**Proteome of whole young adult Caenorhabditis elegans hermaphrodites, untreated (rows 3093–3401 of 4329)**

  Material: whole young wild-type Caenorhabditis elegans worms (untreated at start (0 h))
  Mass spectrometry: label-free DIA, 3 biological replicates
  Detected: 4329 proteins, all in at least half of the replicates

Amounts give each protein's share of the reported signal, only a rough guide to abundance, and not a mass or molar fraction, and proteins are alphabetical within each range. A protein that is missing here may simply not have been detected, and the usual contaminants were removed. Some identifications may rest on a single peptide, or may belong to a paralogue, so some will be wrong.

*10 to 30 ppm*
  aakb-2 Association with the SNF1 complex (ASC) domain-containing protein
  acdh-13 Acyl-CoA dehydrogenase family member 9, mitochondrial
  aph-2 Nicastrin
  argk-1 arginine kinase
  arl-1 ADP-ribosylation factor-like protein 1
  arrd-11 Arrestin C-terminal-like domain-containing protein
  atg-18 Autophagy-related protein 18
  B0222.5 BPTI/Kunitz inhibitor domain-containing protein
  bbln-1 Bublin coiled-coil protein
  bet-1 Bromodomain-containing protein bet-1
  blos-1 Biogenesis of lysosome-related organelles complex 1 subunit 1
  C01B4.6 Aldose 1-epimerase
  C01G10.7 Citramalyl-CoA lyase, mitochondrial
  C01G5.5 NADP-dependent oxidoreductase domain-containing protein
  C01G6.3 Lipoprotein
  C01H6.4 Flavin-containing monooxygenase
  C04E12.2 T20D4.11-like domain-containing protein
  C05C8.1 ATP synthase subunit s, mitochondrial
  C05C8.7 mannose-6-phosphate isomerase
  C14C6.5 ShKT domain-containing protein
  C16C10.2 Probable U3 small nucleolar RNA-associated protein 11
  C17G1.2 Uncharacterized protein
  C18F10.7 Ankyrin repeat domain-containing protein
  C27A7.5 asparaginase
  C27F2.4 Methyltransferase BUD23
  C35D10.6 NADP-dependent oxidoreductase domain-containing protein
  C36B7.6 Cleft lip and palate transmembrane protein 1 homolog
  C39H7.4 MARVEL domain-containing protein
  C44H4.4 Chorein N-terminal domain-containing protein
  C46A5.6 Uncharacterized protein
  C48B4.10 Uncharacterized protein C48B4.10
  C49A9.2 Telo_bind domain-containing protein
  C54E4.5 Inositol oxygenase
  catp-3 Cation-transporting P-type ATPase N-terminal domain-containing protein
  catp-8 Probable manganese-transporting ATPase catp-8
  cbp-3 histone acetyltransferase
  ccr-4 poly(A)-specific ribonuclease
  ced-1 Cell death abnormality protein 1
  CELE_D1054.3 SGS domain-containing protein
  CELE_D2045.9 Glycosyltransferase 25 family member
  CELE_F09E5.7 PI31_Prot_N domain-containing protein
  CELE_F13H8.2 Small-subunit processome Utp12 domain-containing protein
  CELE_F19F10.3 DUF4440 domain-containing protein
  CELE_F25H8.2 H/ACA ribonucleoprotein complex non-core subunit NAF1
  CELE_F27C1.6 Small-subunit processome
  CELE_F28B3.10 Chloride channel protein CLC-d
  CELE_F32A5.8 DeHydrogenases, Short chain
  CELE_F43G6.10 Small hydrophilic protein
  CELE_F48D6.4 NADH-ubiquinone oxidoreductase subunit
  CELE_F52E4.5 Fucose-specific lectin
  CELE_F53F8.5 SAM domain-containing protein
  CELE_F56C9.10 BCAS3 WD40 domain-containing protein
  CELE_H05C05.1 RRM domain-containing protein
  CELE_H17B01.2 Collagen alpha-5(IV) chain
  CELE_H35B03.1 START domain-containing protein
  CELE_K10C2.12 Ubiquitin-like domain-containing protein
  CELE_K11D12.7 BPTI/Kunitz inhibitor domain-containing protein
  CELE_M01H9.3 Expressed conserved protein
  CELE_M28.10 Flo11 domain-containing protein
  CELE_R02F11.3 Cation efflux protein cytoplasmic domain-containing protein
  CELE_R04D3.3 Uncharacterized protein
  CELE_R11H6.4 PEST proteolytic signal-containing nuclear protein
  CELE_R166.2 Cleft lip and palate transmembrane protein 1 homolog
  CELE_T02H6.1 WD_REPEATS_REGION domain-containing protein
  CELE_T03D8.6 Gamma-glutamyltranspeptidase 1
  CELE_T04A11.1 Phenazine biosynthesis-like domain-containing protein
  CELE_T04B8.5 Solute carrier family 12 member 9
  CELE_T12A2.1
  CELE_T12D8.5 Secreted protein
  CELE_T16G1.7 CHK kinase-like domain-containing protein
  CELE_T20D4.10 T20D4.11-like domain-containing protein
  CELE_T23G7.3 G-patch domain-containing protein
  CELE_T25B2.2 Uncharacterized protein
  CELE_W02B12.1 Lipase_GDSL domain-containing protein
  CELE_W04E12.7 Nucleoside-diphosphate kinase
  CELE_W08F4.3 Sigma non-opioid intracellular receptor 1
  CELE_W09C5.1 Ribosome biogenesis protein NSA2 homolog
  CELE_Y10G11A.1 5'-nucleotidase
  CELE_Y37E11B.5 tRNA-dihydrouridine(47) synthase [NAD(P)(+)]
  CELE_Y41C4A.11 LITAF domain-containing protein
  CELE_Y41D4A.4 Transmembrane 9 superfamily member
  CELE_Y41E3.1 Sulfatase domain-containing protein
  CELE_Y53F4B.18 Amidase domain-containing protein
  CELE_Y53G8B.1 maleylacetoacetate isomerase
  CELE_Y57G11A.4 DOMON domain-containing protein
  CELE_Y57G11C.1147 Protein BRICK1
  CELE_Y57G7A.1 Secreted protein
  CELE_Y59A8B.12 MATH domain-containing protein
  CELE_Y77E11A.7 SET domain-containing protein
  CELE_Y82E9BR.18 Nuclear export mediator factor NEMF
  CELE_Y94H6A.7 Low molecular weight phosphotyrosine protein phosphatase
  CELE_ZC477.3 Coiled-coil domain-containing protein 51
  CELE_ZK809.8 Cardiac phospholamban
  CELE_ZK973.11 Thioredoxin domain-containing protein
  cest-35.1 Carboxylic ester hydrolase
  chk-1 Serine/threonine-protein kinase chk-1
  cids-1 CID domain-containing protein 1
  cisd-3.1 Iron-binding zinc finger CDGSH type domain-containing protein
  clec-222 C-type LECtin
  clec-85 C-type lectin domain-containing protein
  clpf-1 Protein clpf-1
  cnnm-1 Metal transporter cnnm-1
  col-103 Nematode cuticle collagen N-terminal domain-containing protein
  cpg-3 Chondroitin proteoglycan 3
  cpna-2 Copine family protein 2
  cpt-5 Choline/carnitine acyltransferase domain-containing protein
  ctf-4 WDHD1/CFT4 second beta-propeller domain-containing protein
  ctsa-4.2 Carboxypeptidase
  cul-2 Cullin-2
  cup-2 Derlin-1
  cyn-10 Peptidyl-prolyl cis-trans isomerase 10
  daf-15 Raptor N-terminal CASPase-like domain-containing protein
  daz-1 DAZ protein 1
  dcp-66 Transcription factor dcp-66
  dcr-1 Endoribonuclease dcr-1
  dct-17 CUB-like domain-containing protein
  ddx-23 Probable ATP-dependent RNA helicase DDX23
  der-2 Derlin-2
  dhps-1 Deoxyhypusine synthase
  dhs-1 Retinol dehydrogenase 12-like
  dhs-18 Hydroxysteroid dehydrogenase-like protein 2
  dhs-20 Retinol dehydrogenase 7
  djr-1.2 Glutathione-independent glyoxalase DJR-1.2
  dnj-1 DnaJ homolog subfamily B member 1
  dnj-14 J domain-containing protein
  dnj-25 Auxilin
  dod-18 Nucleotide PPase
  dod-24 CUB-like domain-containing protein
  dph-6 Diphthine--ammonia ligase
  dpy-26 Condensin complex subunit dpy-26
  drh-3 Helicase ATP-binding domain-containing protein
  drr-1 MARVEL domain-containing protein
  eak-7 MTOR-associated protein MEAK7
  eea-1 EEA1
  EEED8.3 Uncharacterized protein EEED8.3
  egc-3 CHK kinase-like domain-containing protein
  egg-6 Leucine-rich repeat-containing protein egg-6
  egl-21 Carboxypeptidase E
  ekl-4 DNA methyltransferase 1-associated protein 1
  ekl-6 RTP1_C1 domain-containing protein
  elpc-2 Elongator complex protein 2
  elpc-3 Elongator complex protein 3
  emc-3 ER membrane protein complex subunit 3
  emg-1 Ribosomal RNA small subunit methyltransferase nep-1
  F21D5.5 Uncharacterized protein F21D5.5
  F25B5.3 Putative cytosolic 5'-nucleotidase 3
  F37A4.1 Uncharacterized protein F37A4.1
  F42H10.6 Putative esterase F42H10.6
  F54D1.6 Uncharacterized protein F54D1.6
  F57B9.1 Putative pyridoxamine 5'-phosphate oxidase
  faah-2 fatty acid amide hydrolase
  faah-3 Amidase domain-containing protein
  fecl-1 FErroChelatase-Like
  flp-12 FMRF-Like Peptide
  fubl-3 K Homology domain-containing protein
  gbf-1 Golgi-specific brefeldin A-resistance guanine nucleotide exchange factor 1 homolog
  gck-1 Germinal center kinase 1
  gex-3 Membrane-associated protein gex-3
  gldi-5 Chondroitin proteoglycan 4 domain-containing protein
  glna-2 Putative glutaminase 2
  grsp-1 Glycine Rich Secreted Protein
  gst-24 glutathione transferase
  gtf-2f1 Transcription initiation factor IIF subunit alpha
  gtf-2f2 General transcription factor IIF subunit 2
  hcp-2 HoloCentric chromosome binding Protein
  hda-1 Histone deacetylase 1
  hid-1 HID-1
  him-10 Kinetochore protein Nuf2 homolog
  hmp-2 Beta-catenin-like protein hmp-2
  hmr-1 Cadherin-related hmr-1
  hpo-6 CUB_2 domain-containing protein
  hsp-12.3 SHSP domain-containing protein
  hum-1 Unconventional myosin-Ie
  idpc-4 Intrinsically Disordered Protein, class C
  imb-2 Importin N-terminal domain-containing protein
  imp-3 IntraMembrane Protease (IMPAS) family
  inx-14 Innexin-14
  inx-9 Innexin
  ipp-5 Probable type I inositol 1,4,5-trisphosphate 5-phosphatase
  iscu-1 NIF system FeS cluster assembly NifU N-terminal domain-containing protein
  itx-1 InTestinal NeureXin-like
  klc-1 Kinesin light chain
  klp-18 Kinesin motor domain-containing protein
  klp-19 Kinesin-like protein klp-19
  larp-5 HTH La-type RNA-binding domain-containing protein
  let-413 Protein Scribble homolog let-413
  let-502 Rho-associated protein kinase let-502
  lgg-2 Protein lgg-2
  lin-10 Protein lin-10
  lnkn-1 Protein linkin
  lntl-1 LIN-24 (Twenty-four) Like
  lron-10 ELRR (Extracellular Leucine-Rich Repeat) ONly
  lst-4 Sorting nexin lst-4
  luc-7L LUC7-related splicing factor homolog
  luc-7l3 Luc7-like protein 3
  mat-3 Cell division cycle protein 23 homolog
  mca-1 Plasma membrane calcium-transporting ATPase mca-1
  mdt-30 Glutamine/asparagine-rich protein mdt-30
  mdt-4 Mediator of RNA polymerase II transcription subunit 4
  mek-1 Dual specificity mitogen-activated protein kinase kinase mek-1
  mel-28 Protein mel-28
  met-2 Histone-lysine N-methyltransferase met-2
  metl-9 DREV methyltransferase
  mfsc-1 Major facilitator superfamily (MFS) profile domain-containing protein
  mmad-1 Methylmalonic aciduria and homocystinuria type D homolog, mitochondrial
  mrp-7 Multidrug resistance protein mrp-7
  mrpl-20 Mitochondrial Ribosomal Protein, Large
  mrps-14 Small ribosomal subunit protein uS14m
  mrps-25 Small ribosomal subunit protein mS25
  mrps-30 Mitochondrial Ribosomal Protein, Small
  mtq-2 Methyltransferase HEMK2
  nadk-2 NAD kinase 2, mitochondrial
  nanp-1 Phosphoglycolate phosphatase
  nape-2 N-acyl-phosphatidylethanolamine-hydrolyzing phospholipase D 2
  natc-1 Protein MAK10 homolog
  ndx-6 Putative nudix hydrolase 6
  nhl-2 B box-type domain-containing protein
  npp-14 Nuclear pore complex protein 14
  npp-15 Nuclear pore complex protein 15
  npp-18 Nucleoporin SEH1
  npp-3 Nuclear Pore complex Protein
  nrf-6 Nose resistant to fluoxetine protein 6
  nse-1 Phorbol-ester/DAG-type domain-containing protein
  nspg-9 DUF19 domain-containing protein
  oxa-1 Membrane insertase YidC/Oxa/ALB C-terminal domain-containing protein
  pdhk-2 Probable [pyruvate dehydrogenase (acetyl-transferring)] kinase, mitochondrial
  pes-8
  pezo-1 Piezo-type mechanosensitive ion channel component 1
  pfkb-1.2 6-phosphofructo-2-kinase/fructose-2,6-bisphosphatase
  pfut-1 GDP-fucose protein O-fucosyltransferase 1
  pges-2 Prostaglandin E synthase 2
  pgp-1 Multidrug resistance protein pgp-1
  pho-11 Putative acid phosphatase 11
  pitr-1 Phosphate transporter
  plpp-1.1 Phosphatidic acid phosphatase type 2/haloperoxidase domain-containing protein
  pnk-4 4'-phosphopantetheine phosphatase
  pos-1 RNA-binding protein pos-1
  ppgn-1 AAA+ ATPase domain-containing protein
  pqn-31 Prion-like-(Q/N-rich)-domain-bearing protein
  pri-1 DNA primase small subunit
  pro-1 Pre-rRNA-processing protein pro-1
  prp-17 Pre-mRNA-processing factor 17
  prp-3 U4/U6 small nuclear ribonucleoprotein Prp3
  prp-31 U4/U6 small nuclear ribonucleoprotein Prp31
  prp-39 Pre-mRNA-processing factor 39
  psf-3 DNA replication complex GINS protein PSF3
  rep-1 Rab proteins geranylgeranyltransferase component A 1
  rfk-1 riboflavin kinase
  rnp-6 Poly(U)-binding-splicing factor rnp-6
  rsp-7 Probable splicing factor, arginine/serine-rich 7
  rtcb-1 RNA-splicing ligase RtcB homolog
  sacm-1l Phosphatidylinositol-3-phosphatase SAC1
  sap-49 Splicing factor 3B subunit 4
  sars-2 serine--tRNA ligase
  scm-1 Secretory carrier-associated membrane protein
  sdz-8 C-factor
  sel-1 S5 DRBM domain-containing protein
  sin-3 Paired amphipathic helix protein sin-3
  slc-25a21 Mitochondrial 2-oxodicarboxylate carrier
  slc-9b.1 Cation/H+ exchanger transmembrane domain-containing protein
  smu-1 Smu-1 suppressor of mec-8 and unc-52 protein
  sna-2 Small Nuclear RNA (snRNA) Associated protein
  spon-1 Spondin-1
  sptf-3 Specificity protein transcription factor 3
  srr-4 Serpentine Receptor, class R
  ssup-72 RNA polymerase II subunit A C-terminal domain phosphatase ssup-72
  stam-1 Signal transducing adapter molecule 1
  stc-1 Heat shock 70 kDa protein 13
  sup-17 Disintegrin and metalloproteinase domain-containing protein 10 homolog
  sym-1 Leucine-rich repeat-containing protein let-4
  syx-4 Putative syntaxin-4
  T23G5.2 CRAL-TRIO domain-containing protein T23G5.2
  tag-153 NOT2/NOT3/NOT5 C-terminal domain-containing protein
  tag-280 Transmembrane protein
  tag-340 START domain-containing protein
  tap-1 TGF-beta-activated kinase 1 and MAP3K7-binding protein 1
  tbb-6 Tubulin beta chain
  tdc-1 Tyrosine decarboxylase
  tgt-2 Queuine tRNA-ribosyltransferase accessory subunit 2
  thoc-5 THO complex subunit 5
  thoc-7 THO complex subunit 7 homolog
  tin-9.2 Mitochondrial import inner membrane translocase subunit Tim10B
  tlk-1 Serine/threonine-protein kinase tousled-like 1
  ttr-33 Transthyretin-like protein 33
  ubc-15 UBC core domain-containing protein
  ubc-25 Ubiquitin-conjugating enzyme E2 25
  ubh-1 Ubiquitin carboxyl-terminal hydrolase
  ubh-2 Ubiquitin carboxyl-terminal hydrolase
  ubxn-4 UBX domain-containing protein 4
  ugt-41 glucuronosyltransferase
  unc-64 Syntaxin-1A homolog
  vps-36 Vacuolar protein-sorting-associated protein 36
  vti-1 t-SNARE coiled-coil homology domain-containing protein
  wdfy-2 WD repeat and FYVE domain-containing protein 2
  wdr-12 Ribosome biogenesis protein WDR12 homolog
  wwp-1 E3 ubiquitin-protein ligase wwp-1
  xrn-1 5'-3' exoribonuclease 1
  Y106G6E.4 Probable 5-formyltetrahydrofolate cyclo-ligase
  Y18D10A.3 NAD(P)H-hydrate epimerase
  Y73F4A.1 DOMON domain-containing protein Y73F4A.1
  Y75B8A.31 FAM172 family protein homolog Y75B8A.31
  zfr-1 DZF domain-containing protein
  ZK1127.5 Probable RNA 3'-terminal phosphate cyclase-like protein
  ZK1128.1 Protein arginine methyltransferase NDUFAF7 homolog, mitochondrial
  ZK1236.5 Uncharacterized protein ZK1236.5
  ZK1320.2 Uncharacterized protein ZK1320.2
  ZK669.3 GILT-like protein ZK669.3
  znf-207 BED-type domain-containing protein
  znf-593 Zinc finger protein 593 homolog